## Staphylococcus aureus SAOUHSC_00333, ABC transporter, ATP-binding protein, putative

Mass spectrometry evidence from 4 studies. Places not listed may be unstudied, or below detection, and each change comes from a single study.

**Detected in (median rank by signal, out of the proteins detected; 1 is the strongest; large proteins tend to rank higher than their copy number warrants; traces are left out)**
  cultured cells: #760 of 1600 (4 studies, 620 to 1100)

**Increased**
  ciprofloxacin-resistant Staphylococcus aureus (strain NCTC 8325 background); A549 cell infection environment vs TSB medium: 1.7x (n=3)
  ciprofloxacin-sensitive Staphylococcus aureus (strain NCTC 8325 background); A549 cell infection environment vs TSB medium: 1.9x (n=3)